## rimM – Ribosome maturation factor RimM in Pseudomonas aeruginosa [Q9HXQ0]

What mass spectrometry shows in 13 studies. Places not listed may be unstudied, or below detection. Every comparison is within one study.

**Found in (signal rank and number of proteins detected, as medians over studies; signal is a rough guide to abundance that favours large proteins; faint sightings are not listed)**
  cultured cells (Pseudomonas aeruginosa with Pseudomonas phage phiKZ)  no. 1000 of 3000 (2 studies, 780 to 1200)
  cultured cells  no. 1600 of 3100 (10 studies, middle half 1200 to 1800)
  intracellular in epithelial cells (Pseudomonas aeruginosa with Homo sapiens)  no. 2100 of 4200 (1 study)
  cultured cells (Pseudomonas aeruginosa with Pseudomonas phage WCHPA-P1)  no. 2300 of 3400 (1 study)

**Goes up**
  Pseudomonas aeruginosa UCBPP-PA14 cells in MOPS minimal medium; nutrient-replete growth vs 48 h nitrogen starvation: 3.2× (n=4)
  Pseudomonas aeruginosa PA14 liquid cultures; 3 h vs 1 h of growth: 1.7× (n=4)
  Pseudomonas aeruginosa PAO1 cells; 10 µM D3 vs DMSO: 1.9× (n=4)

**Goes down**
  Pseudomonas aeruginosa clinical isolate LESB58 grown in cation-adjusted Mueller-Hinton broth; hydrogen peroxide (2 h) vs untreated 2 h control: 2.2× (n=4)
  Pseudomonas aeruginosa clinical isolate LESB58 grown in cation-adjusted Mueller-Hinton broth; carbenicillin (4 h) vs untreated 4 h control: 1.6× (n=4)
  Pseudomonas aeruginosa cultured in LB medium to early stationary phase; oxaborole-resistant mutant 5 vs wild type: 1.7× (n=4)
  Pseudomonas aeruginosa cultured in LB medium to early stationary phase; oxaborole-resistant mutant 7 vs wild type: 1.8× (n=4)
  Pseudomonas aeruginosa cultured in LB medium to early stationary phase; oxaborole-resistant mutant 10 vs wild type: 1.5× (n=4)
  Pseudomonas aeruginosa cultured in LB medium to early stationary phase; oxaborole-resistant mutant 11 vs wild type: 1.7× (n=4)
  Pseudomonas aeruginosa PA14 liquid cultures; 10 h vs 1 h of growth: 1.5× (n=4)